KPNA3, Importin subunit alpha-4 in Homo sapiens (entries 1 to 282 of 846)

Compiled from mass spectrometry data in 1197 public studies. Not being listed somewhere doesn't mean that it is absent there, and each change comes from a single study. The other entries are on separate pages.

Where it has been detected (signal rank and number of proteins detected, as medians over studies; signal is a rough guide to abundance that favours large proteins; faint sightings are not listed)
cultured breast cell line | no. 570 of 6900 (1 study)
hESC-derived organoids | no. 590 of 7200 (1 study)
dental pulp stem cells | no. 490 of 4400 (1 study)
HMC3 cells | no. 680 of 8200 (1 study)
liver sinusoidal endothelial cells | no. 630 of 6800 (1 study)
lymphoma cell lines | no. 760 of 9100 (1 study)
HFFF-TERT fibroblasts (Homo sapiens with human cytomegalovirus) | no. 600 of 5800 (1 study)
OVCAR-8 cells | no. 620 of 6000 (3 studies, 450 to 1200)
dermal microvascular endothelial cells | no. 650 of 6700 (2 studies, 410 to 900)
brain endothelial cells | no. 740 of 8500 (1 study)
kidney endothelial cells | no. 760 of 8500 (1 study)
Mast97 cells | no. 790 of 8700 (1 study)
Tig120 fibroblasts | no. 500 of 3500 (1 study)
lung endothelial cells | no. 800 of 8500 (1 study)
ES-2 cells | no. 610 of 4800 (1 study)
SCaBER cells | no. 650 of 5400 (1 study)
SK-MEL-147 cells | no. 790 of 8000 (1 study)
gingiva | no. 340 of 1400 (1 study)
Flp-In T-REx 293 cells | no. 830 of 8300 (1 study)
A1847 cells | no. 610 of 4400 (1 study)
KCNR cells | no. 870 of 8700 (1 study)
MAST109 cells | no. 880 of 8700 (1 study)
cardiac endothelial cells | no. 870 of 8400 (1 study)
blood outgrowth endothelial cells | no. 870 of 8300 (1 study)
lentoid bodies | no. 900 of 8700 (1 study)
HEK293 Flp-In cells | no. 890 of 8400 (1 study)
liver endothelial cells | no. 890 of 8400 (1 study)
adipose-derived stem cells | no. 540 of 3100 (1 study)
SD-1 cells | no. 750 of 5700 (1 study)
Flp-In 293 cells | no. 870 of 7700 (1 study)
bone marrow mesenchymal progenitor cells | no. 580 of 3500 (1 study)
BLM cells | no. 880 of 7700 (1 study)
endothelial colony forming cells | no. 920 of 8300 (1 study)
LX-2 cells | no. 860 of 7300 (2 studies, 810 to 910)
PL-21 cells | no. 760 of 5700 (1 study)
ML-2 cells | no. 780 of 5800 (1 study)
low-grade serous ovarian cancer cells | no. 600 of 3400 (1 study)
T-REx-293 cells | no. 870 of 7100 (2 studies, 640 to 1100)
hepatic stellate cells | no. 840 of 6400 (1 study)
SKM-1 cells | no. 820 of 6000 (1 study)
HEK293T cells (Homo sapiens with Severe acute respiratory syndrome coronavirus 2) | no. 770 of 5200 (1 study)
PLB-985 cells | no. 820 of 5900 (1 study)
trophectoderm-like cells | no. 990 of 8600 (1 study)
HCT-15 cells | no. 820 of 5900 (2 studies, 720 to 920)
fibroblasts (Homo sapiens with human cytomegalovirus) | no. 880 of 6600 (1 study)
iPS cells | no. 670 of 3800 (4 studies, 440 to 1400)
cholangiocytes | no. 940 of 7500 (1 study)
bone marrow stromal stem cells | no. 660 of 3700 (1 study)
UM-UC-3 cells | no. 710 of 4100 (2 studies, 620 to 800)
IMR-90 cells | no. 960 of 7500 (1 study)
SIG-M5 cells | no. 860 of 5800 (1 study)
HEL92.1.7 cells | no. 860 of 5800 (1 study)
N/TERT keratinocytes | no. 770 of 4700 (1 study)
pluripotent stem cells | no. 860 of 5600 (1 study)
hTERT RPE-1 cells | no. 980 of 7100 (3 studies, 800 to 1800)
breast cell lines | no. 570 of 2300 (1 study)
KYSE-270 cells | no. 1100 of 8300 (1 study)
SET-2 cells | no. 920 of 5900 (1 study)
IGROV1 cells | no. 870 of 5200 (1 study)
iPSC-derived neurons | no. 1000 of 6800 (6 studies, 640 to 2000)
EOL-1 cells | no. 940 of 5900 (1 study)
urothelial cells | no. 1100 of 7500 (1 study)
T-ALL cells | no. 1100 of 7500 (1 study)
SEM cells | no. 1100 of 8100 (1 study)
KG-1a cells | no. 960 of 6000 (1 study)
SK-MEL-239 cells | no. 850 of 4700 (1 study)
RS4;11 cells | no. 950 of 5800 (1 study)
differentiated neural progenitor cells | no. 970 of 5900 (1 study)
OCI-AML5 cells | no. 980 of 5900 (1 study)
MOLM-13 cells | no. 970 of 5800 (3 studies, 690 to 1200)
HL-60 cells | no. 970 of 5700 (3 studies, 940 to 2900)
TIG-3 cells | no. 1000 of 6700 (1 study)
LS1034 cells | no. 1100 of 7900 (1 study)
ERα-CALUX cells | no. 880 of 4700 (1 study)
KG-1 cells | no. 1000 of 6000 (1 study)
lung microvascular endothelial cells | no. 880 of 4600 (1 study)
tumor-associated macrophages | no. 890 of 4700 (2 studies, 690 to 1100)
renal proximal tubular epithelial cells (Homo sapiens with BK polyomavirus) | no. 1100 of 7500 (1 study)
urothelial cells (Homo sapiens with BK polyomavirus) | no. 1100 of 7500 (1 study)
T2 cells | no. 900 of 4700 (1 study)
SKOV3-IP1 cells | no. 1000 of 6300 (1 study)
HAP1 cells | no. 1100 of 7000 (12 studies, middle half 800 to 1300)
CD4+ CAR-T cells | no. 940 of 5100 (1 study)
organotypic epidermis | no. 1100 of 6700 (1 study)
neural progenitor cells | no. 1000 of 5700 (5 studies, 940 to 1300)
SW1463 cells | no. 1200 of 8600 (1 study)
GP2d cells | no. 1000 of 6200 (1 study)
renal proximal tubular epithelial cells | no. 1100 of 7500 (1 study)
Ramos cells | no. 890 of 4500 (5 studies, 690 to 1500)
umbilical vein endothelial cells | no. 980 of 5400 (5 studies, 340 to 1800)
neural stem cells | no. 1200 of 8400 (2 studies, 1100 to 1300)
143B cells | no. 930 of 4500 (1 study)
dentate gyrus | no. 970 of 4900 (1 study)
VM-Cub-1 cells | no. 680 of 2400 (1 study)
sperm | no. 800 of 3300 (8 studies, middle half 750 to 960)
mammary epithelial and breast cancer cell lines | no. 920 of 4300 (1 study)
CD8+ CAR-T cells | no. 1100 of 6400 (1 study)
Jurkat cells | no. 1100 of 5900 (18 studies, middle half 940 to 1500)
CD8+ T cells | no. 740 of 2800 (2 studies, 320 to 1200)
ME-1 cells | no. 1100 of 5800 (1 study)
telencephalic organoids | no. 1100 of 5900 (1 study)
MM6 cells | no. 1100 of 5900 (1 study)
VL-17A cells | no. 1100 of 6100 (1 study)
OECM-1 cells | no. 1200 of 6700 (1 study)
colon cancer cells | no. 1100 of 6100 (1 study)
Burkitt lymphoma tumor | no. 990 of 4900 (1 study)
soleus muscle | no. 980 of 4700 (2 studies, 690 to 1300)
BE(2)-C cells | no. 1100 of 5400 (2 studies)
KURAMOCHI cells | no. 1000 of 5100 (1 study)
SH-SY5Y cells | no. 1200 of 7100 (16 studies, middle half 1000 to 1400)
A2780 cells | no. 1100 of 6100 (4 studies, 890 to 1200)
skin organoid epidermis | no. 1200 of 7100 (1 study)
testis | no. 1100 of 5700 (1 study)
Huh7 xenograft tumor (Homo sapiens with Mus musculus) | no. 980 of 4400 (1 study)
Panc-1 cells | no. 1100 of 5900 (7 studies, 740 to 4100)
AC16 cells | no. 1200 of 6500 (2 studies, 880 to 1500)
HEK293 cells | no. 1200 of 5900 (48 studies, middle half 910 to 1600)
HGEK-16 gingival keratinocytes (Homo sapiens with Aggregatibacter aphrophilus with Aggregatibacter actinomycetemcomitans) | no. 870 of 3300 (1 study)
Kasumi-1 cells | no. 1000 of 4500 (3 studies, 940 to 1500)
double-positive cells | no. 1200 of 5800 (1 study)
gastric cancer cell lines | no. 1300 of 7500 (1 study)
HFE cells | no. 630 of 1700 (1 study)
dermal lymphatic endothelial cells | no. 1000 of 4600 (1 study)
HMEC-1 cells | no. 890 of 3300 (1 study)
RC-K8 cells | no. 1400 of 7800 (1 study)
NALM-6 cells | no. 1400 of 8100 (1 study)
HFFF-TERT fibroblasts (Homo sapiens with Vaccinia virus) | no. 1300 of 6900 (2 studies, 1100 to 1500)
HGEK-16 gingival keratinocytes (Homo sapiens with Aggregatibacter aphrophilus) | no. 890 of 3300 (1 study)
iPSC-derived astrocytes | no. 1300 of 6800 (3 studies, 1100 to 2600)
UT-7 cells | no. 1200 of 5900 (1 study)
aortic endothelial cells | no. 1200 of 6100 (2 studies, 830 to 1600)
induced pluripotent stem cells | no. 1300 of 7000 (20 studies, middle half 1000 to 1900)
CD4+ T cells | no. 1100 of 5200 (4 studies, 830 to 1400)
iPSC-derived midbrain progenitor cells | no. 1300 of 6700 (1 study)
NCI-H1568 cells | no. 1300 of 7200 (1 study)
HepG2 cells | no. 1200 of 5800 (21 studies, middle half 1000 to 1500)
triple-negative breast cancer cells | no. 760 of 2300 (1 study)
A673 cells | no. 1200 of 5900 (2 studies, 870 to 1600)
U2OS cells | no. 1100 of 5000 (19 studies, middle half 870 to 1600)
HFFF-TERT fibroblasts | no. 1300 of 6900 (2 studies, 1100 to 1500)
RPE1 cells | no. 880 of 3000 (5 studies, 620 to 1800)
A375R cells | no. 1200 of 5600 (1 study)
MelJuSo cells | no. 1100 of 5000 (2 studies, 800 to 1500)
HEK293T cells | no. 1200 of 5300 (42 studies, middle half 940 to 1700)
fibroblasts (Homo sapiens with Human betaherpesvirus 5) | no. 1300 of 6900 (1 study)
coronary artery endothelial cells | no. 1000 of 3900 (4 studies, 450 to 1500)
AGS cells | no. 1200 of 5300 (3 studies, 950 to 1200)
U937 cells | no. 1200 of 5400 (6 studies, 650 to 4000)
BT-20 cells | no. 1300 of 6000 (2 studies, 1200 to 1400)
BJ-5ta cells | no. 1300 of 6400 (1 study)
HGEK-16 gingival keratinocytes | no. 930 of 3100 (1 study)
lymphoblastoid cells | no. 1000 of 3600 (2 studies, 810 to 1200)
blastocyst | no. 1300 of 5800 (1 study)
dermal fibroblasts | no. 1200 of 5300 (10 studies, middle half 960 to 1700)
OMM2.5 cells | no. 970 of 3400 (1 study)
SW480 cells | no. 1400 of 6700 (8 studies, middle half 1100 to 2500)
THP-1 cells | no. 1200 of 5000 (16 studies, middle half 980 to 1400)
KM12 cells | no. 1400 of 6700 (1 study)
OPM-2 cells | no. 1500 of 8100 (1 study)
OE19 cells | no. 970 of 3200 (1 study)
liver spheroids | no. 1300 of 5900 (1 study)
OCI cells | no. 910 of 2900 (1 study)
HUVEC | no. 1400 of 6300 (6 studies, 890 to 1700)
neurons | no. 1300 of 5800 (1 study)
A549 cells (Homo sapiens with Human adenovirus C serotype 5) | no. 1300 of 5600 (1 study)
DU145 cells | no. 1300 of 6200 (2 studies, 1000 to 1700)
Huh7 cells (Homo sapiens with Severe acute respiratory syndrome coronavirus 2) | no. 1300 of 5900 (2 studies, 660 to 2000)
red blood cells | no. 470 of 760 (1 study)
SUM159PT cells | no. 1300 of 5600 (5 studies, 850 to 2000)
skeletal muscle | no. 790 of 2100 (16 studies, middle half 640 to 910)
T24 cells | no. 1100 of 4400 (4 studies, 680 to 2200)
NT2-D1 cells | no. 1200 of 4800 (1 study)
HT-29 cells | no. 1500 of 7500 (5 studies, 1200 to 1700)
HGEK-16 gingival keratinocytes (Homo sapiens with Aggregatibacter actinomycetemcomitans) | no. 1000 of 3300 (1 study)
HT-1080 cells | no. 1200 of 5000 (5 studies, 480 to 1400)
hepatic progenitor cells | no. 1000 of 3400 (1 study)
iPSC-derived microglia | no. 1400 of 6500 (3 studies, 1400 to 2500)
hTERT-BJ-5ta fibroblasts | no. 850 of 2300 (1 study)
urothelial tumor cells | no. 1100 of 3700 (1 study)
mesenchymal stem cells | no. 1200 of 4800 (4 studies, 1100 to 1800)
mature monocyte-derived dendritic cells | no. 1100 of 3800 (1 study)
coronary artery smooth muscle cells | no. 1100 of 3600 (2 studies, 950 to 1200)
colorectal tumor | no. 1100 of 3600 (4 studies, 940 to 2300)
NB4 cells | no. 1200 of 4900 (2 studies, 840 to 1700)
C1R cells | no. 840 of 2200 (1 study)
hematopoietic stem cells | no. 1100 of 3500 (1 study)
hepatocyte-like cells | no. 1000 of 3300 (1 study)
A431 cells | no. 1400 of 6200 (4 studies, 1100 to 2200)
SiHa cells (Homo sapiens with Human papillomavirus type 16) | no. 1100 of 3900 (1 study)
circulating osteoprogenitor cells | no. 960 of 2900 (1 study)
bladder cancer cell lines | no. 1300 of 4900 (1 study)
OCI-AML2 cells | no. 1200 of 4400 (2 studies)
microglia | no. 1500 of 7200 (1 study)
LP-1 cells | no. 1600 of 8100 (1 study)
A375 cells | no. 1400 of 5800 (15 studies, middle half 1100 to 1700)
SW1710 cells | no. 920 of 2500 (1 study)
BeWo b30 cells | no. 1200 of 4000 (1 study)
hippocampus | no. 1300 of 4800 (3 studies, 1000 to 2900)
DLD-1 cells | no. 1100 of 3800 (9 studies, middle half 1100 to 1500)
H1299 cells | no. 1600 of 7300 (3 studies, 770 to 1800)
brain microvascular endothelial cells | no. 1300 of 4900 (5 studies, 750 to 1400)
iPSC-derived endothelial cells | no. 1500 of 6700 (1 study)
synovial fibroblasts | no. 1400 of 6000 (1 study)
LUHMES cells | no. 1300 of 4700 (2 studies, 1200 to 1400)
EGI-1 cells | no. 1400 of 5800 (1 study)
BJ fibroblasts | no. 930 of 2500 (1 study)
intestinal epithelial cell monolayers | no. 1400 of 5500 (1 study)
hCMEC/D3 cells | no. 1400 of 5500 (2 studies, 890 to 1900)
induced hepatocytes | no. 1400 of 5900 (1 study)
MCF7-TR cells | no. 1000 of 3100 (1 study)
HepAD38 cells | no. 1200 of 4400 (1 study)
H226 cells | no. 1100 of 3100 (1 study)
lung adenocarcinoma cells | no. 1600 of 7100 (2 studies, 1300 to 1900)
endothelial cells | no. 1200 of 4300 (1 study)
HCT116 cells | no. 1400 of 5300 (31 studies, middle half 1000 to 1800)
frontal lobe | no. 1000 of 3000 (1 study)
PSN1 cells | no. 1800 of 8900 (1 study)
NIH:OVCAR-3 cells | no. 1300 of 4900 (1 study)
HMy2.C1R cells | no. 1700 of 7700 (1 study)
Huh7 cells | no. 1600 of 7200 (11 studies, middle half 1100 to 2000)
LN-18 cells | no. 900 of 2300 (1 study)
HBEC3-KT cells | no. 1300 of 4600 (1 study)
SUP-T1 cells | no. 990 of 2700 (2 studies, 750 to 1200)
MKN cells | no. 910 of 2200 (1 study)
SK-BR-3 cells | no. 1400 of 5600 (3 studies, 970 to 2300)
Mono-Mac-6 cells | no. 1500 of 6000 (1 study)
iPSC-derived cardiomyocytes | no. 1500 of 6000 (7 studies, 1400 to 2100)
HepaRG cells | no. 940 of 2400 (1 study)
H1792 cells | no. 1000 of 2900 (1 study)
lung tumor | no. 1500 of 5700 (4 studies, 1300 to 4300)
cardiac microtissue | no. 1100 of 3300 (1 study)
pancreatic stellate cells | no. 1300 of 4200 (1 study)
hippocampal graft (Homo sapiens with Mus musculus) | no. 1700 of 7600 (1 study)
MEG-01 cells | no. 1700 of 7300 (2 studies, 1100 to 2200)
MOLT-4 cells | no. 1500 of 5600 (2 studies, 1300 to 1600)
RT-112 cells | no. 990 of 2600 (2 studies, 830 to 1200)
kidney tubular epithelial cells | no. 1900 of 9200 (1 study)
glioma stem cells | no. 1600 of 7000 (3 studies, 640 to 2200)
fibroblasts | no. 1500 of 5700 (6 studies, 850 to 4000)
head and neck squamous cell carcinoma tumor | no. 1900 of 9200 (1 study)
MO3.13 cells | no. 880 of 2000 (3 studies, 870 to 1300)
olfactory bulb | no. 1000 of 2700 (1 study)
NCI-H2030 cells | no. 1500 of 5600 (2 studies, 1400 to 1600)
pancreas | no. 1600 of 6200 (3 studies, 1300 to 3200)
induced neurons | no. 1500 of 5900 (5 studies, 1100 to 2700)
RKO cells | no. 1400 of 5200 (9 studies, middle half 1200 to 1500)
neuroblastoma cells | no. 790 of 1600 (1 study)
trophoblast stem cells | no. 1300 of 4400 (1 study)
bone marrow mesenchymal stromal cells | no. 1400 of 4800 (2 studies, 1300 to 1500)
HK-2 cells | no. 1400 of 4600 (2 studies, 950 to 1800)
H4 cells | no. 1400 of 5100 (1 study)
A549-ACE2 cells (Homo sapiens with Severe acute respiratory syndrome-related coronavirus) | no. 1500 of 5700 (1 study)
iPSC-derived cortical neurons | no. 1500 of 5500 (2 studies, 1000 to 1900)
stem cell-derived cardiomyocyte aggregates | no. 1300 of 4000 (1 study)
SW620 cells | no. 1600 of 6500 (5 studies, 860 to 3800)
Caco-2 cells | no. 1400 of 4900 (6 studies, 700 to 2000)
iPSC-derived retinal pigment epithelium | no. 1800 of 7600 (1 study)
pancreatic duct-like organoids | no. 1500 of 5200 (2 studies, 1100 to 1900)
internal thoracic artery endothelial cells | no. 1100 of 3000 (1 study)
keratinocytes | no. 1300 of 4100 (6 studies, 760 to 1600)
SQ20B cells | no. 1200 of 3200 (1 study)
T cells | no. 1300 of 3900 (6 studies, 870 to 3200)
peripheral blood leukemia cells | no. 1500 of 5600 (3 studies, 1500 to 1800)
peripheral blood AML blasts | no. 1500 of 5500 (1 study)
semen | no. 870 of 1800 (1 study)
urothelial tumoroids | no. 1300 of 3800 (1 study)
iPSC-derived skeletal muscle cells | no. 700 of 1200 (1 study)
A431/CCKBR cells | no. 1200 of 3500 (1 study)
KGN cells | no. 1300 of 4100 (3 studies, 1000 to 1400)
A549 cells (Homo sapiens with Influenza B virus) | no. 1500 of 5300 (1 study)
peripheral blood mononuclear cells | no. 1600 of 6100 (4 studies, 1300 to 2300)
IMR-32 cells | no. 1200 of 3200 (1 study)
CHLA-266 cells | no. 1100 of 2700 (1 study)
substantia nigra | no. 1500 of 5200 (1 study)
trigeminal ganglion | no. 1000 of 2300 (1 study)
MEL202 R625G-DEG cells | no. 1900 of 7900 (1 study)
bone marrow reticulocytes | no. 880 of 1700 (1 study)
OVCAR-3 cells | no. 2000 of 8700 (2 studies, 1700 to 2200)
iPSC-derived cardiac cells | no. 1700 of 6800 (1 study)
1321N1 cells | no. 2200 of 11000 (1 study)
patient-derived glioblastoma cells | no. 1400 of 4100 (1 study)
NUGC cells | no. 1000 of 2200 (1 study)